# Chlorocebus sabaeus TMPO (Thymopoietin)

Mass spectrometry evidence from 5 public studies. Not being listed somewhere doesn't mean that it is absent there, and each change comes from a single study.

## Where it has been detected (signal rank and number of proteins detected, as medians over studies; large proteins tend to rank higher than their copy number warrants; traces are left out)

  COS-7 cells | no. 320 of 7900 (1 study)
  Vero E6 cells (Chlorocebus sabaeus with Severe acute respiratory syndrome coronavirus 2) | no. 770 of 4300 (4 studies, 370 to 1800)
  Vero E6 cells | no. 1300 of 5100 (2 studies, 730 to 1800)